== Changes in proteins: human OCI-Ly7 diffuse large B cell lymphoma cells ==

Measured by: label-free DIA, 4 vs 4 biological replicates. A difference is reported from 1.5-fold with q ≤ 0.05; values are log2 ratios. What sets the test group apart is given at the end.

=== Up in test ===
  ACKR3 [+2.7, 4/4 agree, q=0.003]
  GLYATL2 [+2.0, 4/4 agree, q=0.001]
  ASL [+1.6, 4/4 agree, q=0.02]
  HSPB1 [+1.4, 4/4 agree, q=0.0003]
  LRP4 [+1.4, 4/4 agree, q=0.007]
  ABI2 [+1.3, 4/4 agree, q=0.008]
  NXN [+1.3, 4/4 agree, q=0.005]
  LRP10 [+1.3, 4/4 agree, q=0.04]
  RGN [+1.2, 4/4 agree, q=0.005]
  ACVR1B [+1.2, 4/4 agree, q=0.02]
  LAPTM4B [+1.2, 4/4 agree, q=0.004]
  NDFIP2 [+1.2, 4/4 agree, q=0.0007]
  RASSF6 [+1.2, 4/4 agree, q=0.0005]
  MREG [+1.2, 4/4 agree, q=0.04]
  C4A/C4B [+1.2, 4/4 agree, q=0.007]
  PTPN12 [+1.1, 4/4 agree, q=0.04]
  TAX1BP1 [+1.1, 4/4 agree, q=0.0001]
  ABCG1 [+1.1, 4/4 agree, q=0.002]
  SLC38A2 [+1.1, 4/4 agree, q=0.002]
  BNIP3L [+1.1, 3/3 agree, q=0.05]
  TSPAN3 [+1.1, 4/4 agree, q=0.004]
  DNAJC6 [+1.0, 4/4 agree, q=0.007]
  NDFIP1 [+1.0, 4/4 agree, q=0.003]
  C1orf198 [+1.0, 4/4 agree, q=0.04]
  ENAH [+1.0, 4/4 agree, q=0.01]
  ZNF395 [+1.0, 3/3 agree, q=0.04]
  ACTN1 [+1.0, 4/4 agree, q=0.002]
  MYO1D [+1.0, 4/4 agree, q=0.001]
  NBR1 [+1.0, 4/4 agree, q=0.002]
  SNTA1 [+1.0, 4/4 agree, q=0.005]
  LHFPL2 [+1.0, 4/4 agree, q=0.01]
  ITM2B [+0.9, 4/4 agree, q=0.001]
  FAM234B [+0.9, 4/4 agree, q=0.002]
  DNAJB4 [+0.9, 4/4 agree, q=0.0005]
  NCOA4 [+0.9, 4/4 agree, q=0.007]
  PALLD [+0.9, 4/4 agree, q=0.02]
  CALCOCO2 [+0.9, 4/4 agree, q=0.02]
  BMP7 [+0.9, 4/4 agree, q=0.02]
  TSPAN13/TSPAN31 [+0.9, 4/4 agree, q=0.008]
  F13A1 [+0.9, 4/4 agree, q=0.02]
  GPM6A [+0.9, 4/4 agree, q=0.04]
  CHIC2 [+0.9, 4/4 agree, q=0.005]
  LGALS1 [+0.9, 4/4 agree, q=0.001]
  APOE [+0.9, 4/4 agree, q=0.002]
  ABHD3 [+0.9, 4/4 agree, q=0.009]
  TGFBR1 [+0.9, 4/4 agree, q=0.006]
  STOM [+0.8, 4/4 agree, q=0.004]
  ZDHHC20 [+0.8, 4/4 agree, q=0.007]
  CD99 [+0.8, 4/4 agree, q=0.04]
  NOTCH1 [+0.8, 4/4 agree, q=0.01]
  CD83 [+0.8, 4/4 agree, q=0.04]
  CPD [+0.8, 4/4 agree, q=0.003]
  PSAP [+0.8, 4/4 agree, q=0.02]
  STXBP1 [+0.8, 4/4 agree, q=0.001]
  RNF144B [+0.8, 4/4 agree, q=0.001]
  UGCG [+0.8, 4/4 agree, q=0.01]
  EXD2 [+0.8, 4/4 agree, q=0.009]
  ABCC5 [+0.8, 4/4 agree, q=0.05]
  CCNY [+0.8, 4/4 agree, q=0.01]
  LRRC1 [+0.8, 4/4 agree, q=0.05]
  APLP2 [+0.8, 4/4 agree, q=0.004]
  HID1 [+0.8, 4/4 agree, q=0.008]
  HOMER1/HOMER2 [+0.8, 4/4 agree, q=0.03]
  MFSD14B [+0.7, 4/4 agree, q=0.009]
  CPNE2 [+0.7, 4/4 agree, q=0.004]
  IFNGR1 [+0.7, 4/4 agree, q=0.007]
  IL7R [+0.7, 4/4 agree, q=0.007]
  QSOX1 [+0.7, 4/4 agree, q=0.02]
  TRIM3 [+0.7, 4/4 agree, q=0.04]
  PTK7 [+0.7, 4/4 agree, q=0.008]
  ASAP1 [+0.7, 4/4 agree, q=0.008]
  HNRNPCL1/HNRNPCL3/HNRNPCL4 [+0.7, 4/4 agree, q=0.008]
  SERINC1 [+0.7, 4/4 agree, q=0.001]
  SLC39A3 [+0.7, 4/4 agree, q=0.03]
  CD46 [+0.7, 4/4 agree, q=0.002]
  TRIM32 [+0.7, 4/4 agree, q=0.001]
  AFDN [+0.7, 4/4 agree, q=0.001]
  NT5DC3 [+0.7, 4/4 agree, q=0.001]
  RNF141 [+0.7, 4/4 agree, q=0.03]
  CAMKMT [+0.7, 4/4 agree, q=0.008]
  SLC35E2B/SLC35E2A [+0.7, 4/4 agree, q=0.02]
  KAT6B [+0.7, 4/4 agree, q=0.05]
  TMEM59 [+0.7, 4/4 agree, q=0.001]
  COQ8A [+0.7, 4/4 agree, q=0.003]
  PXN [+0.7, 4/4 agree, q=0.03]
  ATP13A3 [+0.7, 4/4 agree, q=0.009]
  CEACAM1 [+0.7, 4/4 agree, q=0.02]
  NEO1 [+0.7, 4/4 agree, q=0.008]
  GAA [+0.7, 4/4 agree, q=0.0007]
  TMEM185B/TMEM185A [+0.7, 4/4 agree, q=0.02]
  SOX2 [+0.7, 4/4 agree, q=0.01]
  SLC5A3 [+0.7, 4/4 agree, q=0.02]
  ABCA1 [+0.7, 4/4 agree, q=0.004]
  TTYH3 [+0.7, 4/4 agree, q=0.05]
  CNR1 [+0.7, 4/4 agree, q=0.01]
  ARL2BP [+0.7, 4/4 agree, q=0.008]
  TNIP1 [+0.7, 4/4 agree, q=0.008]
  UMAD1 [+0.6, 4/4 agree, q=0.03]
  MME [+0.6, 4/4 agree, q=0.001]
  HIP1R [+0.6, 4/4 agree, q=0.001]
  MRPL48 [+0.6, 4/4 agree, q=0.01]
  COBLL1 [+0.6, 4/4 agree, q=0.02]
  NEU1 [+0.6, 4/4 agree, q=0.008]
  BRD9 [+0.6, 4/4 agree, q=0.04]
  FCGR2B/FCGR2C [+0.6, 4/4 agree, q=0.03]
  TCIRG1 [+0.6, 4/4 agree, q=0.01]
  ALDH4A1 [+0.6, 4/4 agree, q=0.01]
  FTH1 [+0.6, 4/4 agree, q=0.004]
  PACS2 [+0.6, 4/4 agree, q=0.01]
  RELT [+0.6, 4/4 agree, q=0.04]
  ZDHHC13 [+0.6, 4/4 agree, q=0.04]
  LRIG1 [+0.6, 4/4 agree, q=0.004]
  CDK6 [+0.6, 4/4 agree, q=0.0005]
  TLN2 [+0.6, 4/4 agree, q=0.001]
  ITGA3 [+0.6, 4/4 agree, q=0.05]
  CADM1 [+0.6, 4/4 agree, q=0.002]
  FABP6 [+0.6, 4/4 agree, q=0.01]
  COQ5 [+0.6, 4/4 agree, q=0.02]

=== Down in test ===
  TAPBPL [-2.5, 4/4 agree, q=0.0005]
  FKBPL [-2.0, 4/4 agree, q=0.04]
  HBEGF [-1.2, 3/3 agree, q=0.02]
  CLEC2D [-1.2, 3/3 agree, q=0.03]
  HEMGN [-1.1, 4/4 agree, q=0.002]
  NLRP11 [-0.9, 4/4 agree, q=0.009]
  HMGXB3 [-0.9, 3/3 agree, q=0.04]
  PIK3IP1 [-0.9, 4/4 agree, q=0.04]
  CD180 [-0.8, 4/4 agree, q=0.007]
  NAPSA [-0.8, 4/4 agree, q=0.009]
  ICAM2 [-0.8, 4/4 agree, q=0.05]
  UBE2J1 [-0.8, 4/4 agree, q=0.004]
  NCF2 [-0.8, 4/4 agree, q=0.0007]
  EDRF1 [-0.7, 4/4 agree, q=0.001]
  RETREG3 [-0.7, 4/4 agree, q=0.004]
  UBQLN4/UBQLN2/UBQLN1 [-0.7, 4/4 agree, q=0.005]
  NME3 [-0.7, 4/4 agree, q=0.02]
  MVP [-0.7, 4/4 agree, q=0.004]
  SEMA4A [-0.7, 4/4 agree, q=0.007]
  CCDC28B [-0.6, 4/4 agree, q=0.04]
  EAF2 [-0.6, 4/4 agree, q=0.007]
  NCF1/NCF1B [-0.6, 4/4 agree, q=0.001]
  RASSF1 [-0.6, 4/4 agree, q=0.04]
  FCRL1 [-0.6, 4/4 agree, q=0.05]
  TMEM223 [-0.6, 4/4 agree, q=0.01]
  ANKRD36C/ANKRD36/ANKRD36B [-0.6, 4/4 agree, q=0.03]
  LRBA [-0.6, 4/4 agree, q=0.02]
  EVI2B [-0.6, 4/4 agree, q=0.008]
  BPNT1 [-0.6, 4/4 agree, q=0.003]
  PRKRIP1 [-0.6, 4/4 agree, q=0.01]

The comparison: EZH2 inhibitor vs DMSO. EZH2 is the enzymatic subunit of Polycomb repressive complex 2 (PRC2), which keeps many developmental and differentiation genes silent by trimethylating histone H3 at lysine 27. Germinal center B cell-like diffuse large B cell lymphomas such as OCI-Ly7 depend on EZH2 to maintain their germinal center identity. Here OCI-Ly7 cells treated with an EZH2 inhibitor were compared with DMSO-treated cells by label-free proteomics.

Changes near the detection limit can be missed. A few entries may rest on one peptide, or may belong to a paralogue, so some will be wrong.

Increases outnumber decreases, consistent with release of Polycomb-silenced genes; the rising proteins include the chemokine scavenger receptor ACKR3, HSPB1, NEDD4 adaptors NDFIP1 and NDFIP2, and several membrane and endolysosomal proteins. B cell surface proteins CD180 and FCRL1 and the tapasin-related protein TAPBPL decrease. DOT1L inhibition alone moved many of the same proteins in the same direction, but less far.